## Pseudomonas putida PP_4513 (Selenoprotein) [Q88EF2]

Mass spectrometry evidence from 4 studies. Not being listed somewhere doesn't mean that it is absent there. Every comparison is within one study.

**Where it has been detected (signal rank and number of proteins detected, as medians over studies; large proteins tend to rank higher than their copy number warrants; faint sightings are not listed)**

- cultured cells: no. 1600 of 3200 (2 studies, 1600 to 1700)

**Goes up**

- p-coumarate added to D-alanine and L-malate vs D-alanine and L-malate alone — engineered Pseudomonas putida KT2440 strain grown in M9 minimal medium — 12× (n=3)
- 24 h vs 8 h in tubes — Pseudomonas putida KT2440 engineered strain 2595 — 45× (n=3)
- 48 h vs 8 h in tubes — Pseudomonas putida KT2440 engineered strain 2595 — 32× (n=3)
- 30 mM NaF vs no NaF in PP_3125 deletion — Pseudomonas putida KT2440 cells in early exponential growth — 1.5× (n=3)

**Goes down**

- 50 uM PQQ vs DMSO, start-phase culture — Pseudomonas putida KT2440 cells — 1.9× (n=4)